# Jmy, Junction mediating and regulatory protein, p53 cofactor, Rattus norvegicus [M0R8J3]

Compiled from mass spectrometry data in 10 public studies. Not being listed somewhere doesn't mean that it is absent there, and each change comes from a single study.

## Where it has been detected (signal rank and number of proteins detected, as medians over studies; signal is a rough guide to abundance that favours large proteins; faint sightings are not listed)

blood [rank 820 of 1400 (1 study)]
heart [rank 3400 of 6700 (1 study)]
spermatids [rank 2800 of 4200 (1 study)]
testis [rank 3400 of 5600 (1 study)]
neurointermediate lobe of pituitary [rank 4000 of 7800 (1 study)]
INS-1E cells [rank 4500 of 10000 (1 study)]
frontal cortex [rank 4100 of 6700 (1 study)]

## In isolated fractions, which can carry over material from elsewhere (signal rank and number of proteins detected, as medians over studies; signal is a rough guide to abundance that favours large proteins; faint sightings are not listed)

INS-1E cells, nucleus [rank 2200 of 9300 (1 study)]

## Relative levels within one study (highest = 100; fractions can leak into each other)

fractions of INS-1E cells: nucleus 100, cytoplasm 85, whole 29, membranes 14

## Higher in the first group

membrane-enriched fraction of rat L6 myoblast cell line differentiated into myotubes; 7-day myotubes vs undifferentiated myoblasts: 1.4× (n=3)
primary cells from DMBA-induced mammary tumours of female Wistar rats, expanded in culture; 3D spheroid culture vs 2D monolayer culture: 1.6× (n=5)

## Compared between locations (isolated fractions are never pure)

Rattus norvegicus INS-1E cells; cytoplasm vs total lysate: 2.3× higher (n=3)
Rattus norvegicus INS-1E cells; membrane fraction vs total lysate: 2.4× lower (n=3)
Rattus norvegicus INS-1E cells; nucleus vs total lysate: 3.4× higher (n=3)

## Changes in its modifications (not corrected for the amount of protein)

S129 and/or S133 phosphorylation (M0R8J3): differentiated rat L6 myotubes; aripiprazole vs untreated: 3.9× lower (n=4)